## P39657 – RuBisCO-associated protein, Glycine max

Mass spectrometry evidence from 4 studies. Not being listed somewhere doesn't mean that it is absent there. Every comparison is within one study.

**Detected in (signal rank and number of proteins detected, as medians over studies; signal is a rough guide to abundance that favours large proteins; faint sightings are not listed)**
- leaf (Glycine max with Tetranychus urticae) | no. 110 of 840 (1 study)
- leaf | no. 520 of 1800 (4 studies, 100 to 2900)

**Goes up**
- low phosphate vs high phosphate — first trifoliate leaves of soybean (Williams 82) seedlings grown hydroponically — 10× (n=3)